# Protein abundance in Coffea arabica cell suspension cultures (rows 1–531 of 2126)

Cell suspension cultures are plant cells grown dispersed in liquid medium, typically started from callus. They are a common starting point for propagation and somatic embryogenesis. Arabian coffee suspension cells were profiled here by tandem mass tag proteomics, with proteins matched to a Coffea canephora database.

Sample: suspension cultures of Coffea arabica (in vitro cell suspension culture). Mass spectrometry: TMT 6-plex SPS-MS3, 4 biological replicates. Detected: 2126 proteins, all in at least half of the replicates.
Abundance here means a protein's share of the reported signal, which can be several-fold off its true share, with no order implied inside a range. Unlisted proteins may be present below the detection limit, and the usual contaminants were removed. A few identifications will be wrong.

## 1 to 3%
- CDP10320 (Major allergen Pru ar 1)
- CDP15353 (Enolase)

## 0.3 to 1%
- CDO97702 (Transketolase, chloroplastic)
- CDO98283
- CDO98715
- CDO99385 (Chaperonin CPN60-2, mitochondrial)
- CDP00179 (Benzaldehyde dehydrogenase, mitochondrial)
- CDP00264
- CDP01046
- CDP01506 (14-3-3-like protein 16R)
- CDP01688 (Isocitrate dehydrogenase)
- CDP02145 (Alpha-dioxygenase 2)
- CDP03645
- CDP04088 (Apyrase)
- CDP05985 (Malate dehydrogenase, mitochondrial)
- CDP07060 (Cell division cycle protein 48 homolog)
- CDP07390
- CDP07587 (Allene oxide synthase 2, chloroplastic)
- CDP08284 (Elongation factor 2)
- CDP09040 (Heat shock cognate 70 kDa protein)
- CDP09752 (Glutathione S-transferase T1)
- CDP10280 (Probable aldo-keto reductase 2)
- CDP10300 (Probable aldo-keto reductase 2)
- CDP10817
- CDP10927
- CDP11183
- CDP13300 (Glyceraldehyde-3-phosphate dehydrogenase 2, cytosolic)
- CDP13679 (Heat shock cognate protein 80)
- CDP15370 (Fructose-bisphosphate aldolase 6, cytosolic)
- CDP15504
- CDP16029
- CDP16888
- CDP18990

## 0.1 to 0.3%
- ATPA (ATP synthase subunit alpha, mitochondrial) from Glycine max
- CDO96924 (Proteasome subunit alpha type-7)
- CDO97159 (Probable carboxylesterase 7)
- CDO97160 (Presequence protease 1, chloroplastic/mitochondrial)
- CDO97216
- CDO97223
- CDO97225
- CDO97351 (Fatty acid amide hydrolase)
- CDO97356
- CDO97735 (V-type proton ATPase catalytic subunit A)
- CDO97793
- CDO97860 (40S ribosomal protein S3-3)
- CDO97885 (Dihydrolipoyllysine-residue acetyltransferase component 3 of pyruvate dehydrogenase complex, mitochondrial)
- CDO97904 (Beta-fructofuranosidase, insoluble isoenzyme CWINV3)
- CDO98048 (Acid phosphatase 1)
- CDO98063 (Heat shock 70 kDa protein 15)
- CDO98070
- CDO98085 (Aromatic aminotransferase ISS1)
- CDO98145 (Phospholipase D alpha 1)
- CDO98217 (40S ribosomal protein SA)
- CDO98221 (40S ribosomal protein S12)
- CDO98285 (Calnexin homolog)
- CDO98302 (Glycine--tRNA ligase, mitochondrial 1)
- CDO98310
- CDO98381 (Guanine nucleotide-binding protein subunit beta-like protein)
- CDO98394 (T-complex protein 1 subunit delta)
- CDO98503
- CDO98669
- CDO98724
- CDO98809
- CDO98981
- CDO98982
- CDO99063 (Cysteine synthase)
- CDO99096 (40S ribosomal protein S3a)
- CDO99132 (GDP-mannose 3,5-epimerase)
- CDO99234 (Malate dehydrogenase)
- CDO99322 (3-isopropylmalate dehydratase large subunit, chloroplastic)
- CDO99410 (3-ketoacyl-CoA thiolase 2, peroxisomal)
- CDO99441
- CDO99529 (Non-classical arabinogalactan protein 30)
- CDO99576 (Proline iminopeptidase)
- CDO99610
- CDO99717 (Pectinesterase/pectinesterase inhibitor 18)
- CDO99844 (Pyruvate kinase 1, cytosolic)
- CDO99889 (Copper transport protein CCH)
- CDP00050
- CDP00096 (Triosephosphate isomerase, cytosolic)
- CDP00197 (MLP-like protein 423)
- CDP00234 (Pyruvate dehydrogenase E1 component subunit alpha, mitochondrial)
- CDP00263
- CDP00288 (Mitochondrial outer membrane protein porin of 36 kDa)
- CDP00311 (40S ribosomal protein S9-2)
- CDP00510 (6-phosphogluconate dehydrogenase, decarboxylating 2)
- CDP00701 (Fructose-bisphosphate aldolase 3, chloroplastic)
- CDP00716
- CDP00814 (Phosphoglucomutase, cytoplasmic)
- CDP00960 (Phosphoenolpyruvate carboxykinase (ATP) 1)
- CDP01294 (Oryzain beta chain)
- CDP01503 (40S ribosomal protein S6)
- CDP01600 (Probable mannitol dehydrogenase)
- CDP01617
- CDP01691 (UTP--glucose-1-phosphate uridylyltransferase)
- CDP01813
- CDP02294 (UDP-glucose 6-dehydrogenase 1)
- CDP02599 (PUTATIVE PSEUDOGENE: Putative mitochondrial outer membrane protein porin 5)
- CDP02688
- CDP02971
- CDP02997 (Plasma membrane ATPase 2)
- CDP03012 (Monothiol glutaredoxin-S6)
- CDP03035 (Sucrose synthase)
- CDP03050
- CDP03229 (Mitochondrial-processing peptidase subunit alpha)
- CDP03266 (NADP-dependent malic enzyme)
- CDP03312 (Peroxisomal fatty acid beta-oxidation multifunctional protein AIM1)
- CDP03348
- CDP03518
- CDP03756 (Dolichyl-diphosphooligosaccharide--protein glycosyltransferase subunit 2)
- CDP03772 (Succinate--CoA ligase)
- CDP03787
- CDP03836
- CDP03876 (60S ribosomal protein L13a-3)
- CDP03935 (Peptidyl-prolyl cis-trans isomerase FKBP62)
- CDP03948 (Cysteine-rich repeat secretory protein 55)
- CDP04011
- CDP04357 (Protein disulfide isomerase-like 1-4)
- CDP04360 (V-type proton ATPase subunit G 1)
- CDP04411
- CDP04794 (GTP-binding nuclear protein Ran-B1)
- CDP04844 (T-complex protein 1 subunit eta)
- CDP04901 (40S ribosomal protein S28)
- CDP05129
- CDP05162 (rRNA 2'-O-methyltransferase fibrillarin 2)
- CDP05192 (Oxalate--CoA ligase)
- CDP05219 (Membrane steroid-binding protein 2)
- CDP05305
- CDP05326
- CDP05740 (Putative aconitate hydratase, cytoplasmic)
- CDP05823 (60S ribosomal protein L8)
- CDP05917 (Vesicle-fusing ATPase)
- CDP06113 (Probable glutathione S-transferase MSR-1)
- CDP06439 (40S ribosomal protein S4-2)
- CDP06726
- CDP06749 (Isocitrate dehydrogenase)
- CDP06763
- CDP06782 (S-adenosylmethionine synthase 3)
- CDP07072 (RuBisCO large subunit-binding protein subunit alpha, chloroplastic)
- CDP07265 (Dolichyl-diphosphooligosaccharide--protein glycosyltransferase subunit 1A)
- CDP07288 (Catalase isozyme 3)
- CDP07317 (Dehydrin ERD14)
- CDP07384
- CDP07449
- CDP07623 (Cytochrome P450 87A3)
- CDP07624 (Cytochrome P450 708A2)
- CDP07674 (Citrate synthase, mitochondrial)
- CDP07738 (60S ribosomal protein L31)
- CDP07747 (Cathepsin B-like protease 2)
- CDP07813
- CDP08290 (Eukaryotic initiation factor 4A-10)
- CDP08351 (Protein ECERIFERUM 26-like)
- CDP08361
- CDP08545 (DNA damage-repair/toleration protein DRT102)
- CDP08925 (ATP synthase subunit d, mitochondrial)
- CDP08948 (L-ascorbate peroxidase 1, cytosolic)
- CDP09210 (Asparagine synthetase [glutamine-hydrolyzing])
- CDP09233 (Ubiquitin-activating enzyme E1 1)
- CDP09698 (Elongation factor 1-beta 2)
- CDP09706 (Cysteine proteinase inhibitor 6)
- CDP09749
- CDP09754 (Glutathione S-transferase T1)
- CDP09905 (Hsp70-Hsp90 organizing protein 3)
- CDP10190 (Class V chitinase)
- CDP10235 (Leucine aminopeptidase 2, chloroplastic)
- CDP10240 (Probable 2-oxoacid dependent dioxygenase)
- CDP10295
- CDP10299
- CDP10334
- CDP10479 (Pyrophosphate-energized vacuolar membrane proton pump)
- CDP10525 (5-methyltetrahydropteroyltriglutamate--homocysteine methyltransferase)
- CDP10711 (Patellin-3)
- CDP10719 (60S ribosomal protein L6)
- CDP10743
- CDP10745 (12-oxophytodienoate reductase 1)
- CDP10756 (Premnaspirodiene oxygenase)
- CDP10929 (L-ascorbate peroxidase T, chloroplastic)
- CDP11278 (T-complex protein 1 subunit gamma)
- CDP11386 (Actin-11)
- CDP11514
- CDP12010 (Alcohol dehydrogenase 1)
- CDP12042 (Puromycin-sensitive aminopeptidase)
- CDP12153 (Long chain acyl-CoA synthetase 4)
- CDP12195 (Luminal-binding protein 5)
- CDP12300 (Malate dehydrogenase, chloroplastic)
- CDP12577 (Tubulin beta-7 chain)
- CDP12785 (Actin-2)
- CDP13268 (T-complex protein 1 subunit epsilon)
- CDP13563 (Glyceraldehyde-3-phosphate dehydrogenase GAPCP2, chloroplastic)
- CDP13915 (Superoxide dismutase)
- CDP13994 (Clathrin heavy chain 1)
- CDP14047 (60S acidic ribosomal protein P0)
- CDP14297
- CDP14320 (Glutamate dehydrogenase B)
- CDP14327
- CDP14345 (Proteasome subunit alpha type-3)
- CDP14387 (60S ribosomal protein L7-4)
- CDP14400 (Succinate--CoA ligase)
- CDP14600 (Germin-like protein subfamily 1 member 7)
- CDP14881 (Plasma membrane ATPase 3)
- CDP14886 (Cytochrome c1-1, heme protein, mitochondrial)
- CDP15006
- CDP15081 (Probable pectate lyase 18)
- CDP15136
- CDP15387 (Monodehydroascorbate reductase)
- CDP15759 (Receptor-like protein 33)
- CDP16886 (Phosphoglycerate kinase, cytosolic)
- CDP17188 (26S proteasome regulatory subunit 6A homolog A)
- CDP17295 (Obg-like ATPase 1)
- CDP17307
- CDP17586 (Tubulin alpha-1 chain)
- CDP17748 (Nectarin-1)
- CDP17819
- CDP17861 (2,3-bisphosphoglycerate-independent phosphoglycerate mutase)
- CDP17898 (60S ribosomal protein L5)
- CDP18230
- CDP18240 (Calreticulin)
- CDP18531 (40S ribosomal protein S2-2)
- CDP18583 (RuBisCO large subunit-binding protein subunit beta, chloroplastic)
- CDP18733 (Citrate synthase 5, mitochondrial)
- CDP18860 (Carbamoyl-phosphate synthase large chain, chloroplastic)
- CDP18910 (Cytochrome P450 708A2)
- CDP19233 (Heat shock protein 90-6, mitochondrial)
- CDP19574
- CDP19696 (40S ribosomal protein S7)
- CDP19815
- CDP19854 (Probable sarcosine oxidase)
- CDP19913 (Probable cinnamyl alcohol dehydrogenase 9)
- CDP19955
- CDP20459 (Glutathione S-transferase U9)
- CDP21297
- CDP21488
- CDP21817
- GAPC2 (Glyceraldehyde-3-phosphate dehydrogenase 2, cytosolic) from Oryza sativa
- O24534 (Elongation factor 1-alpha) from Vicia faba
- P04464 (Calmodulin) from Triticum aestivum
- P43643 (Elongation factor 1-alpha) from Nicotiana tabacum
- VHA-B2 (V-type proton ATPase subunit B2) from Arabidopsis thaliana

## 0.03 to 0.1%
- atpA (ATP synthase subunit alpha, chloroplastic) from Coffea arabica
- CDO97010 (Purple acid phosphatase 2)
- CDO97019 (26S proteasome regulatory subunit 10B homolog A)
- CDO97061
- CDO97092 (4-hydroxy-3-methylbut-2-enyl diphosphate reductase, chloroplastic)
- CDO97206
- CDO97228
- CDO97371 (Methylmalonate-semialdehyde dehydrogenase [acylating], mitochondrial)
- CDO97375 (Dynamin-related protein 3A)
- CDO97512
- CDO97576 (Transmembrane 9 superfamily member 1)
- CDO97586 (Ubiquitin-like domain-containing CTD phosphatase)
- CDO97662 (Methionine S-methyltransferase)
- CDO97700 (3-phosphoshikimate 1-carboxyvinyltransferase, chloroplastic)
- CDO97778 (26S proteasome regulatory subunit 7 homolog A)
- CDO97787
- CDO97792 (Alanine aminotransferase 2, mitochondrial)
- CDO97914 (Protein ROOT HAIR DEFECTIVE 3)
- CDO97994 (RuBisCO large subunit-binding protein subunit beta, chloroplastic)
- CDO98106
- CDO98178 (Glycerol kinase)
- CDO98315 (Glutamine synthetase nodule isozyme)
- CDO98355
- CDO98385 (Elongation factor 1-alpha)
- CDO98444 (Serine/threonine-protein phosphatase 2A 65 kDa regulatory subunit A beta isoform)
- CDO98545 (Elongation factor 1-delta 1)
- CDO98560 (Miraculin)
- CDO98629 (Sphingosine-1-phosphate lyase)
- CDO98639 (Calmodulin)
- CDO98787 (Probable acyl-activating enzyme 5, peroxisomal)
- CDO98799 (Importin subunit alpha-1b)
- CDO98847 (Glyoxysomal fatty acid beta-oxidation multifunctional protein MFP-a)
- CDO98860 (Translationally-controlled tumor protein homolog)
- CDO98879 (Probable aspartic proteinase GIP2)
- CDO98924 (Acyl carrier protein 1, chloroplastic)
- CDO99010 (Peroxiredoxin-2F, mitochondrial)
- CDO99086
- CDO99108 (1,2-dihydroxy-3-keto-5-methylthiopentene dioxygenase 2)
- CDO99130 (Pyruvate kinase isozyme A, chloroplastic)
- CDO99164
- CDO99212 (Deacetoxyvindoline 4-hydroxylase)
- CDO99454 (26S proteasome non-ATPase regulatory subunit 1 homolog A)
- CDO99572 (Clathrin light chain 1)
- CDO99575
- CDO99592 (Polyphenol oxidase, chloroplastic)
- CDO99617
- CDO99718
- CDO99782 (Glycerol-3-phosphate dehydrogenase SDP6, mitochondrial)
- CDO99869
- CDO99946 (DnaJ protein homolog)
- CDP00021
- CDP00037 (60S ribosomal protein L23A)
- CDP00053
- CDP00056
- CDP00087 (Very-long-chain enoyl-CoA reductase)
- CDP00178 (Probable xyloglucan endotransglucosylase/hydrolase protein 33)
- CDP00375 (26S proteasome non-ATPase regulatory subunit 11 homolog)
- CDP00492 (Heat shock protein 90-5, chloroplastic)
- CDP00589 (Putative late blight resistance protein homolog R1A-10)
- CDP00611 (Alpha-xylosidase 1)
- CDP00783
- CDP00901 (Tubulin-folding cofactor A)
- CDP00929 (UDP-glycosyltransferase 91C1)
- CDP01098
- CDP01129
- CDP01341 (Succinate dehydrogenase subunit 5, mitochondrial)
- CDP01406
- CDP01652
- CDP01803
- CDP01966 (Peroxidase 72)
- CDP01995 (Gamma carbonic anhydrase 1, mitochondrial)
- CDP02150
- CDP02221
- CDP02254 (Cystathionine gamma-synthase 1, chloroplastic)
- CDP02290 (Probable mitochondrial-processing peptidase subunit beta, mitochondrial)
- CDP02462 (L-ascorbate oxidase homolog)
- CDP02582 (Peroxidase 73)
- CDP02702
- CDP02739 (2-hydroxyacyl-CoA lyase)
- CDP02799 (Allene oxide cyclase 3, chloroplastic)
- CDP02939 (Xylose isomerase)
- CDP03072 (Proteasome subunit alpha type-6)
- CDP03080
- CDP03083
- CDP03242 (Arginine--tRNA ligase, chloroplastic/mitochondrial)
- CDP03289 (Probable lactoylglutathione lyase, chloroplastic)
- CDP03304
- CDP03367
- CDP03593 (Elongation factor Tu, mitochondrial)
- CDP03765 (60S ribosomal protein L14-2)
- CDP03810
- CDP03848 (3-ketoacyl CoA thiolase 1, peroxisomal)
- CDP04007 (Glyoxylate/succinic semialdehyde reductase 1)
- CDP04033 (60S ribosomal protein L10)
- CDP04036
- CDP04069 (Protein TIC110, chloroplastic)
- CDP04140 (Caltractin)
- CDP04201 (Isopentenyl-diphosphate Delta-isomerase II)
- CDP04322
- CDP04332 (Leucine aminopeptidase)
- CDP04419 (Aminomethyltransferase, mitochondrial)
- CDP04453 (Pyrophosphate--fructose 6-phosphate 1-phosphotransferase subunit beta 2)
- CDP04642 (60S ribosomal protein L38)
- CDP04718 (Alcohol dehydrogenase 1)
- CDP04847
- CDP04856 (UDP-glycosyltransferase 91D1)
- CDP04868 (Major allergen Pru ar 1)
- CDP04872 (Heat shock 70 kDa protein 15)
- CDP04931 (TOM1-like protein 1)
- CDP05012 (Cytochrome b5 isoform E)
- CDP05035 (Luminal-binding protein 5)
- CDP05039
- CDP05127 (Protein SGT1 homolog)
- CDP05140 (40S ribosomal protein S10-3)
- CDP05141 (Heat shock protein 83)
- CDP05172 (Short-chain dehydrogenase TIC 32, chloroplastic)
- CDP05184
- CDP05308 (40S ribosomal protein S20-1)
- CDP05357
- CDP05390
- CDP05567 (Probable L-gulonolactone oxidase 6)
- CDP05639 (ABC transporter C family member 2)
- CDP05711 (Protein disulfide isomerase-like 2-3)
- CDP05792 (Pectinesterase/pectinesterase inhibitor PPE8B)
- CDP05912 (3-deoxy-manno-octulosonate cytidylyltransferase, mitochondrial)
- CDP05926 (Proton pump-interactor 3B)
- CDP05996 (Protein DJ-1 homolog B)
- CDP06010 (EP1-like glycoprotein 2)
- CDP06028
- CDP06107
- CDP06142
- CDP06182 (Peroxisomal and mitochondrial division factor 2)
- CDP06220 (UDP-glycosyltransferase 71K2)
- CDP06299 (60S ribosomal protein L18a)
- CDP06325 (60S ribosomal protein L4-1)
- CDP06456 (Pyruvate decarboxylase 1)
- CDP06462 (AMP deaminase)
- CDP06469
- CDP06639 (Eukaryotic translation initiation factor 3 subunit A)
- CDP06751 (Adenosine kinase 2)
- CDP06817 (Probable prefoldin subunit 4)
- CDP06939 (Cell division cycle protein 48 homolog)
- CDP07114 (Protein disulfide isomerase-like 1-4)
- CDP07116 (4-hydroxy-3-methylbut-2-en-1-yl diphosphate synthase (ferredoxin), chloroplastic)
- CDP07294 (1,4-alpha-glucan-branching enzyme 1, chloroplastic/amyloplastic)
- CDP07609 (Serpin-ZX)
- CDP08010 (Glutathione S-transferase U7)
- CDP08090 (2-alkenal reductase (NADP(+)-dependent))
- CDP08198 (ATP-dependent 6-phosphofructokinase 7)
- CDP08484
- CDP08974 (Calcium-transporting ATPase 4, endoplasmic reticulum-type)
- CDP09015
- CDP09035 (Heat shock 70 kDa protein 1)
- CDP09056 (Probable aldo-keto reductase 2)
- CDP09071 (Oxysterol-binding protein-related protein 3C)
- CDP09079 (Laccase-3)
- CDP09175
- CDP09190 (Peptidyl-prolyl cis-trans isomerase CYP18-3)
- CDP09213 (Methionine aminopeptidase 2A)
- CDP09214 (Ran-binding protein 1 homolog a)
- CDP09371 (Dynamin-related protein 1E)
- CDP09424 (Nucleoside diphosphate kinase B)
- CDP09461 (DnaJ protein homolog)
- CDP09484
- CDP09501 (Vesicle-associated protein 1-2)
- CDP09547 (Ferredoxin-dependent glutamate synthase 1, chloroplastic/mitochondrial)
- CDP09630 (Bifunctional protein FolD 2)
- CDP09667 (Protein argonaute 14)
- CDP09728
- CDP09731 (Alcohol dehydrogenase-like 7)
- CDP09755
- CDP09995 (Peroxisomal acyl-coenzyme A oxidase 1)
- CDP10034 (ATP synthase subunit gamma, mitochondrial)
- CDP10104 (Polygalacturonase inhibitor)
- CDP10172 (60S ribosomal protein L21-1)
- CDP10213
- CDP10227 (Eukaryotic translation initiation factor 5A-4)
- CDP10303 (Probable aldo-keto reductase 2)
- CDP10319 (Major allergen Pru ar 1)
- CDP10365
- CDP10407 (Embryo-specific protein ATS3A)
- CDP10414
- CDP10604 (Coatomer subunit beta-1)
- CDP10617
- CDP10758 (Germacrene A hydroxylase)
- CDP10900 (60S ribosomal protein L9)
- CDP11069 (Guanosine nucleotide diphosphate dissociation inhibitor 1)
- CDP11139 (Probable 2-oxoglutarate-dependent dioxygenase AOP1)
- CDP11143
- CDP11182 (Serine hydroxymethyltransferase 4)
- CDP11250 (Glycine cleavage system H protein 2, mitochondrial)
- CDP11462 (Probable glutathione S-transferase)
- CDP12070 (Monodehydroascorbate reductase, chloroplastic/mitochondrial)
- CDP12113
- CDP12304 (Gibberellin-regulated protein 4)
- CDP12362
- CDP12596 (Berberine bridge enzyme-like 18)
- CDP12689 (Isoleucine--tRNA ligase, chloroplastic/mitochondrial)
- CDP12854 (26S proteasome non-ATPase regulatory subunit 12 homolog A)
- CDP12921
- CDP12982 (Pyruvate kinase, cytosolic isozyme)
- CDP13013 (Probable carboxylesterase 120)
- CDP13198 (Alpha-glucan water dikinase, chloroplastic)
- CDP13218
- CDP13375 (Glucose-6-phosphate 1-dehydrogenase, chloroplastic)
- CDP13403 (Haloacid dehalogenase-like hydrolase domain-containing protein Sgpp)
- CDP13449 (Omega-amidase, chloroplastic)
- CDP13555 (Succinate-semialdehyde dehydrogenase, mitochondrial)
- CDP13576 (Phosphoglycerate kinase, cytosolic)
- CDP13661
- CDP13663
- CDP13874
- CDP13902
- CDP13978
- CDP14027
- CDP14165 (S-formylglutathione hydrolase)
- CDP14508
- CDP14520 (Expansin-like A1)
- CDP14555 (SKP1-like protein 1A)
- CDP14668 (Valine--tRNA ligase, chloroplastic/mitochondrial 2)
- CDP14814 (ADP,ATP carrier protein 3, mitochondrial)
- CDP14844 (Probable aldehyde dehydrogenase)
- CDP14998 (Gamma carbonic anhydrase-like 2, mitochondrial)
- CDP15036 (26S proteasome non-ATPase regulatory subunit 6 homolog)
- CDP15074
- CDP15102 (Selenium-binding protein 1)
- CDP15120 (UDP-glycosyltransferase 75C1)
- CDP15235
- CDP15340 (Pyruvate kinase 2, cytosolic)
- CDP15352 (Peroxiredoxin-2E, chloroplastic)
- CDP15566 (T-complex protein 1 subunit beta)
- CDP15781 (Probable inactive purple acid phosphatase 27)
- CDP15868 (26S proteasome non-ATPase regulatory subunit 2 homolog A)
- CDP15892 (Acyl-coenzyme A oxidase 3, peroxisomal)
- CDP15893
- CDP15924
- CDP15935
- CDP16027 (Gamma aminobutyrate transaminase 3, chloroplastic)
- CDP16098 (40S ribosomal protein S14-3)
- CDP16139 (BURP domain-containing protein 3)
- CDP16159 (La protein 1)
- CDP16161 (Aspartate aminotransferase, cytoplasmic)
- CDP16197
- CDP16397
- CDP16399
- CDP16490 (Heat shock 70 kDa protein, mitochondrial)
- CDP16532 (Chaperone protein ClpB1)
- CDP16867
- CDP16992
- CDP17000 (Proteasome subunit alpha type-2-B)
- CDP17067
- CDP17101 (Argininosuccinate lyase)
- CDP17103
- CDP17108 (Sucrose synthase 2)
- CDP17126
- CDP17143 (Fructokinase-2)
- CDP17195 (60S ribosomal protein L22-2)
- CDP17310 (Ferredoxin--NADP reductase, chloroplastic)
- CDP17862 (Proline--tRNA ligase, cytoplasmic)
- CDP18184
- CDP18186 (Proteasome subunit alpha type-4)
- CDP18237 (Dihydrolipoyl dehydrogenase 1, chloroplastic)
- CDP18509 (Cysteine proteinase inhibitor 5)
- CDP18574 (Pyruvate kinase, cytosolic isozyme)
- CDP18776 (Protein transport protein SEC31 homolog A)
- CDP18857 (Aspartyl protease family protein At5g10770)
- CDP18933 (Aldehyde dehydrogenase 1)
- CDP18988 (Cytochrome b-c1 complex subunit Rieske-2, mitochondrial)
- CDP18996
- CDP19038
- CDP19061 (Acyl-CoA-binding protein)
- CDP19062 (60S ribosomal protein L13-1)
- CDP19086
- CDP19296 (Pre-mRNA-processing-splicing factor 8A)
- CDP19409 (Ricin B-like lectin R40G3)
- CDP19578 (Polyneuridine-aldehyde esterase)
- CDP19832 (60S ribosomal protein L12)
- CDP20155
- CDP20181 (UDP-arabinopyranose mutase 3)
- CDP20278
- CDP20306 (Eukaryotic translation initiation factor 3 subunit I)
- CDP20358 (Probable aldo-keto reductase 2)
- CDP20458
- CDP20647 (60S ribosomal protein L7a-1)
- CDP20651 (V-type proton ATPase subunit a3)
- CDP21265 (RGG repeats nuclear RNA binding protein A)
- CDP21429 (Kirola)
- CDP21596 (60S ribosomal protein L9-2)
- CDP22149 (Glycine-rich RNA-binding protein GRP1A)
- P80269 (NADH dehydrogenase [ubiquinone] iron-sulfur protein 8, mitochondrial) from Solanum tuberosum
- RPL10A (Large ribosomal subunit protein uL1) from Oryza sativa
- RPL24 (Large ribosomal subunit protein eL24) from Prunus avium
- SAHH (Adenosylhomocysteinase) from Catharanthus roseus

A Bet v 1-type PR-10 protein heads the list, followed by glycolytic enzymes (enolase, cytosolic GAPDH, aldolase, cytosolic phosphoglycerate kinase) and chaperones such as HSP80, HSC70 and the CDC48-like valosin-containing protein. Allene oxide synthase (cytochrome P450 74A) and other oxylipin-related enzymes rank relatively high. The study used only two biological replicates per tissue, so the four replicate values are repeat measurements of those two samples and are not independent.